## Large ribosomal subunit protein uL11 (A0A0D9SB72), Chlorocebus sabaeus

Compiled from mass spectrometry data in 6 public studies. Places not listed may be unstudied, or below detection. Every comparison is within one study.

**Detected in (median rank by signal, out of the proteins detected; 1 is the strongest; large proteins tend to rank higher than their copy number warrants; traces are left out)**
- COS-7 cells: rank 120 of 7900 (1 study)
- Vero E6 cells (Chlorocebus sabaeus with Severe acute respiratory syndrome coronavirus 2): rank 140 of 4300 (5 studies, 100 to 230)
- Vero E6 cells: rank 320 of 5100 (2 studies, 99 to 540)